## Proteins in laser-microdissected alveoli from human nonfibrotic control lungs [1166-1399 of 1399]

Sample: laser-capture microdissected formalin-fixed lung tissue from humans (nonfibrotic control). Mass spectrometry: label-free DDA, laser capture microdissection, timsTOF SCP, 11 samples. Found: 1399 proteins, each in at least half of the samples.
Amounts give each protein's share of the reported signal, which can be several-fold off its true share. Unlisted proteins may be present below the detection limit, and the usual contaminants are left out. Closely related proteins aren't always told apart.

PCYT1A [P49585]: 34 ppm, detected in 7 of 11; CAST [P20810]: 34 ppm, detected in 7 of 11; ASS1 [P00966]: 34 ppm, detected in 7 of 11; NSFL1C [Q9UNZ2]: 34 ppm, detected in 7 of 11; CHI3L1 [P36222]: 34 ppm, detected in 6 of 11; CCAR2 [Q8N163]: 34 ppm, detected in 6 of 11; SEPTIN7 [Q16181]: 34 ppm, detected in 6 of 11; PREP [P48147]: 34 ppm, detected in 7 of 11; EFEMP1 [Q12805]: 34 ppm, detected in 8 of 11; CORO1C [Q9ULV4]: 34 ppm, detected in 6 of 11; TACC2 [O95359]: 34 ppm, detected in 6 of 11; PSAPL1 [Q6NUJ1]: 34 ppm, detected in 6 of 11; RAB18 [Q9NP72]: 33 ppm, detected in 7 of 11; NCEH1 [Q6PIU2]: 33 ppm, detected in 6 of 11; DUSP14 [O95147]: 33 ppm, detected in 9 of 11; ALYREF [Q86V81]: 33 ppm, detected in 9 of 11; TUBA1C [Q9BQE3]: 33 ppm, detected in 9 of 11; ILF2 [Q12905]: 33 ppm, detected in 6 of 11.
TRIM25 [Q14258]: 33 ppm, detected in 6 of 11; H1-3 [P16402]: 33 ppm, detected in 7 of 11; EIF3C [Q99613]: 33 ppm, detected in 7 of 11; ANKFY1 [Q9P2R3]: 33 ppm, detected in 7 of 11; TBCA [O75347]: 33 ppm, detected in 7 of 11; PSMD6 [Q15008]: 33 ppm, detected in 6 of 11; LHPP [Q9H008]: 33 ppm, detected in 9 of 11; IGLV1-47 [P01700]: 32 ppm, detected in 7 of 11; SNX5 [Q9Y5X3]: 32 ppm, detected in 6 of 11; ANP32A [P39687]: 32 ppm, detected in 6 of 11; CD74 [P04233]: 32 ppm, detected in 7 of 11; CD63 [P08962]: 32 ppm, detected in 7 of 11; PRMT1 [Q99873]: 32 ppm, detected in 9 of 11; TMEM245 [Q9H330]: 32 ppm, detected in 7 of 11; GIMAP4 [Q9NUV9]: 32 ppm, detected in 8 of 11; SNRNP200 [O75643]: 32 ppm, detected in 6 of 11; DDX1 [Q92499]: 32 ppm, detected in 7 of 11; TARDBP [Q13148]: 31 ppm, detected in 7 of 11.
YOD1 [Q5VVQ6]: 31 ppm, detected in 10 of 11; EWSR1 [Q01844]: 31 ppm, detected in 8 of 11; STOML2 [Q9UJZ1]: 31 ppm, detected in 8 of 11; HDGF [P51858]: 31 ppm, detected in 7 of 11; VCAN [P13611]: 31 ppm, detected in 7 of 11; GRB2 [P62993]: 31 ppm, detected in 7 of 11; PSMC4 [P43686]: 30 ppm, detected in 7 of 11; LIMA1 [Q9UHB6]: 30 ppm, detected in 6 of 11; MCAM [P43121]: 30 ppm, detected in 6 of 11; SSR4 [P51571]: 30 ppm, detected in 8 of 11; HADH [Q16836]: 30 ppm, detected in 6 of 11; IQCG [Q9H095]: 30 ppm, detected in 8 of 11; GATD3B [A0A0B4J2D5]: 30 ppm, detected in 7 of 11; NEFM [P07197]: 30 ppm, detected in 6 of 11; LPCAT2 [Q7L5N7]: 30 ppm, detected in 6 of 11; PRKACA [P17612]: 29 ppm, detected in 6 of 11; KLK10 [O43240]: 29 ppm, detected in 7 of 11; CPNE1 [Q99829]: 29 ppm, detected in 6 of 11.
PSMD14 [O00487]: 29 ppm, detected in 7 of 11; GSTK1 [Q9Y2Q3]: 29 ppm, detected in 6 of 11; GNAI3 [P08754]: 29 ppm, detected in 8 of 11; RPS27 [P42677]: 29 ppm, detected in 7 of 11; HVCN1 [Q96D96]: 29 ppm, detected in 8 of 11; VAMP2 [P63027]: 29 ppm, detected in 9 of 11; CD9 [P21926]: 29 ppm, detected in 7 of 11; ALDH4A1 [P30038]: 29 ppm, detected in 6 of 11; VDAC3 [Q9Y277]: 28 ppm, detected in 6 of 11; PM20D1 [Q6GTS8]: 28 ppm, detected in 9 of 11; MYO6 [Q9UM54]: 28 ppm, detected in 6 of 11; ADIRF [Q15847]: 28 ppm, detected in 7 of 11; OGN [P20774]: 28 ppm, detected in 7 of 11; PRMT5 [O14744]: 28 ppm, detected in 7 of 11; RPL21 [P46778]: 28 ppm, detected in 6 of 11; LIMS1 [P48059]: 28 ppm, detected in 6 of 11; MCU [Q8NE86]: 28 ppm, detected in 7 of 11; PPT1 [P50897]: 28 ppm, detected in 7 of 11.
TXNL1 [O43396]: 28 ppm, detected in 7 of 11; NIT2 [Q9NQR4]: 28 ppm, detected in 7 of 11; MAP2K2 [P36507]: 28 ppm, detected in 8 of 11; PSMB7 [Q99436]: 28 ppm, detected in 8 of 11; SLC2A1 [P11166]: 27 ppm, detected in 8 of 11; PAXX [Q9BUH6]: 27 ppm, detected in 6 of 11; DCTN3 [O75935]: 27 ppm, detected in 7 of 11; EML2 [O95834]: 27 ppm, detected in 7 of 11; ROCK2 [O75116]: 27 ppm, detected in 7 of 11; YARS1 [P54577]: 27 ppm, detected in 7 of 11; AP2S1 [P53680]: 27 ppm, detected in 7 of 11; SERBP1 [Q8NC51]: 26 ppm, detected in 6 of 11; SF3B2 [Q13435]: 26 ppm, detected in 6 of 11; GBP1 [P32455]: 26 ppm, detected in 7 of 11; MAT2B [Q9NZL9]: 26 ppm, detected in 7 of 11; ERGIC1 [Q969X5]: 26 ppm, detected in 6 of 11; HNRNPDL [O14979]: 26 ppm, detected in 8 of 11; SEC11A [P67812]: 26 ppm, detected in 8 of 11.
KNG1 [P01042]: 26 ppm, detected in 7 of 11; CCDC124 [Q96CT7]: 26 ppm, detected in 7 of 11; NPC2 [P61916]: 26 ppm, detected in 6 of 11; PPP2CB [P62714]: 26 ppm, detected in 6 of 11; NPC1 [O15118]: 25 ppm, detected in 6 of 11; TRA2A [Q13595]: 25 ppm, detected in 8 of 11; COL7A1 [Q02388]: 25 ppm, detected in 6 of 11; SPCS3 [P61009]: 25 ppm, detected in 6 of 11; ACADM [P11310]: 25 ppm, detected in 6 of 11; SF3B1 [O75533]: 25 ppm, detected in 6 of 11; MTARC2 [Q969Z3]: 25 ppm, detected in 7 of 11; APOH [P02749]: 25 ppm, detected in 6 of 11; GTF2I [P78347]: 25 ppm, detected in 6 of 11; CYCS [P99999]: 24 ppm, detected in 6 of 11; HDAC1 [Q13547]: 24 ppm, detected in 6 of 11; ZNF185 [O15231]: 23 ppm, detected in 9 of 11; CSK [P41240]: 23 ppm, detected in 6 of 11; MTPN [P58546]: 23 ppm, detected in 6 of 11.
PMVK [Q15126]: 23 ppm, detected in 7 of 11; VAMP5 [O95183]: 23 ppm, detected in 6 of 11; DNAJB1 [P25685]: 23 ppm, detected in 7 of 11; COX7A2 [P14406]: 23 ppm, detected in 6 of 11; SORT1 [Q99523]: 23 ppm, detected in 7 of 11; PPP1R13L [Q8WUF5]: 23 ppm, detected in 6 of 11; EPB42 [P16452]: 22 ppm, detected in 6 of 11; GNA11 [P29992]: 22 ppm, detected in 6 of 11; SHMT1 [P34896]: 22 ppm, detected in 7 of 11; DIABLO [Q9NR28]: 22 ppm, detected in 6 of 11; PAFAH1B1 [P43034]: 22 ppm, detected in 6 of 11; VWA5A [O00534]: 22 ppm, detected in 6 of 11; STT3A [P46977]: 22 ppm, detected in 7 of 11; CPE [P16870]: 22 ppm, detected in 7 of 11; CD109 [Q6YHK3]: 22 ppm, detected in 6 of 11; EXOSC2 [Q13868]: 21 ppm, detected in 6 of 11; IGHV1-18 [A0A0C4DH31]: 21 ppm, detected in 7 of 11; RAB27A [P51159]: 21 ppm, detected in 7 of 11.
TOMM70 [O94826]: 21 ppm, detected in 6 of 11; PKP3 [Q9Y446]: 21 ppm, detected in 7 of 11; NUCKS1 [Q9H1E3]: 21 ppm, detected in 8 of 11; NEK9 [Q8TD19]: 21 ppm, detected in 6 of 11; SCGB2A2 [Q13296]: 21 ppm, detected in 6 of 11; CHMP6 [Q96FZ7]: 21 ppm, detected in 7 of 11; WIPF1 [O43516]: 21 ppm, detected in 7 of 11; TNPO1 [Q92973]: 21 ppm, detected in 7 of 11; RAB8B [Q92930]: 21 ppm, detected in 6 of 11; SNRPE [P62304]: 20 ppm, detected in 8 of 11; IGHV1-69 [P01742]: 20 ppm, detected in 7 of 11; EFEMP2 [O95967]: 20 ppm, detected in 6 of 11; COL21A1 [Q96P44]: 20 ppm, detected in 6 of 11; SNAPIN [O95295]: 20 ppm, detected in 6 of 11; GNAQ [P50148]: 20 ppm, detected in 6 of 11; VTA1 [Q9NP79]: 20 ppm, detected in 6 of 11; RPS29 [P62273]: 20 ppm, detected in 6 of 11; AP1G1 [O43747]: 20 ppm, detected in 7 of 11.
ASL [P04424]: 20 ppm, detected in 6 of 11; HINT1 [P49773]: 20 ppm, detected in 6 of 11; PAICS [P22234]: 19 ppm, detected in 6 of 11; LUC7L2 [Q9Y383]: 19 ppm, detected in 6 of 11; SNRPD1 [P62314]: 19 ppm, detected in 7 of 11; TST [Q16762]: 19 ppm, detected in 6 of 11; CHTOP [Q9Y3Y2]: 19 ppm, detected in 7 of 11; ELMO1 [Q92556]: 19 ppm, detected in 7 of 11; ATP5MG [O75964]: 19 ppm, detected in 6 of 11; AIP [O00170]: 19 ppm, detected in 6 of 11; ADD2 [P35612]: 19 ppm, detected in 7 of 11; MRC1 [P22897]: 19 ppm, detected in 6 of 11; TACSTD2 [P09758]: 19 ppm, detected in 6 of 11; NEBL [O76041]: 19 ppm, detected in 8 of 11; PIP4K2A [P48426]: 18 ppm, detected in 8 of 11; SDCBP2 [Q9H190]: 18 ppm, detected in 6 of 11; CORO1B [Q9BR76]: 18 ppm, detected in 6 of 11; TAX1BP3 [O14907]: 18 ppm, detected in 6 of 11.
CDIPT [O14735]: 18 ppm, detected in 6 of 11; ARHGAP25 [P42331]: 18 ppm, detected in 7 of 11; OSTF1 [Q92882]: 18 ppm, detected in 6 of 11; LRRC47 [Q8N1G4]: 18 ppm, detected in 6 of 11; RBM39 [Q14498]: 18 ppm, detected in 6 of 11; F2 [P00734]: 18 ppm, detected in 6 of 11; CPSF6 [Q16630]: 18 ppm, detected in 6 of 11; PAK2 [Q13177]: 18 ppm, detected in 6 of 11; NFIB [O00712]: 18 ppm, detected in 6 of 11; IMPDH2 [P12268]: 17 ppm, detected in 6 of 11; LYPD3 [O95274]: 17 ppm, detected in 7 of 11; HUWE1 [Q7Z6Z7]: 17 ppm, detected in 6 of 11; STING1 [Q86WV6]: 17 ppm, detected in 6 of 11; C11orf54 [Q9H0W9]: 17 ppm, detected in 7 of 11; DNAAF1 [Q8NEP3]: 17 ppm, detected in 6 of 11; ADPGK [Q9BRR6]: 17 ppm, detected in 7 of 11; YBX3 [P16989]: 17 ppm, detected in 6 of 11; ERMP1 [Q7Z2K6]: 17 ppm, detected in 7 of 11.
NUDT5 [Q9UKK9]: 17 ppm, detected in 7 of 11; TCIRG1 [Q13488]: 16 ppm, detected in 6 of 11; FUBP3 [Q96I24]: 16 ppm, detected in 6 of 11; EPDR1 [Q9UM22]: 16 ppm, detected in 6 of 11; RELA [Q04206]: 16 ppm, detected in 6 of 11; IGHV4-61 [A0A0C4DH41]: 16 ppm, detected in 6 of 11; ACP5 [P13686]: 16 ppm, detected in 7 of 11; CRK [P46108]: 16 ppm, detected in 6 of 11; TRIM29 [Q14134]: 16 ppm, detected in 7 of 11; FAM120A [Q9NZB2]: 16 ppm, detected in 6 of 11; GPAA1 [O43292]: 16 ppm, detected in 7 of 11; ME2 [P23368]: 16 ppm, detected in 6 of 11; HINT2 [Q9BX68]: 15 ppm, detected in 6 of 11; M6PR [P20645]: 15 ppm, detected in 7 of 11; SPR [P35270]: 15 ppm, detected in 6 of 11; PRPF19 [Q9UMS4]: 15 ppm, detected in 6 of 11; BTN1A1 [Q13410]: 15 ppm, detected in 6 of 11; C1QB [P02746]: 15 ppm, detected in 7 of 11.
MAGOHB [Q96A72]: 15 ppm, detected in 6 of 11; INF2 [Q27J81]: 15 ppm, detected in 6 of 11; HSD17B11 [Q8NBQ5]: 15 ppm, detected in 6 of 11; TRAP1 [Q12931]: 15 ppm, detected in 7 of 11; RCC1 [P18754]: 14 ppm, detected in 6 of 11; PLG [P00747]: 14 ppm, detected in 6 of 11; DDI2 [Q5TDH0]: 14 ppm, detected in 6 of 11; SMU1 [Q2TAY7]: 14 ppm, detected in 6 of 11; GBE1 [Q04446]: 14 ppm, detected in 6 of 11; FAU [P62861]: 14 ppm, detected in 7 of 11; LSM3 [P62310]: 14 ppm, detected in 6 of 11; XPO1 [O14980]: 14 ppm, detected in 6 of 11; APOC3 [P02656]: 14 ppm, detected in 6 of 11; DDX46 [Q7L014]: 14 ppm, detected in 6 of 11; EMC1 [Q8N766]: 14 ppm, detected in 6 of 11; CRCT1 [Q9UGL9]: 13 ppm, detected in 7 of 11; PON2 [Q15165]: 13 ppm, detected in 7 of 11; AFG3L2 [Q9Y4W6]: 12 ppm, detected in 6 of 11.
RDH11 [Q8TC12]: 12 ppm, detected in 6 of 11; MICAL1 [Q8TDZ2]: 12 ppm, detected in 7 of 11; DLG1 [Q12959]: 12 ppm, detected in 6 of 11; MYO1E [Q12965]: 12 ppm, detected in 6 of 11; TXNDC17 [Q9BRA2]: 12 ppm, detected in 6 of 11; RAP2B [P61225]: 12 ppm, detected in 6 of 11; TUBB2B [Q9BVA1]: 12 ppm, detected in 6 of 11; DBN1 [Q16643]: 12 ppm, detected in 6 of 11; COPS3 [Q9UNS2]: 12 ppm, detected in 6 of 11; PRAF2 [O60831]: 12 ppm, detected in 6 of 11; AHSG [P02765]: 11 ppm, detected in 7 of 11; IFI30 [P13284]: 11 ppm, detected in 6 of 11; FABP3 [P05413]: 11 ppm, detected in 7 of 11; NIT1 [Q86X76]: 11 ppm, detected in 6 of 11; NARS1 [O43776]: 11 ppm, detected in 6 of 11; PTK7 [Q13308]: 10 ppm, detected in 6 of 11; RPL37A [P61513]: 9.9 ppm, detected in 6 of 11; SEPHS1 [P49903]: 9.2 ppm, detected in 6 of 11.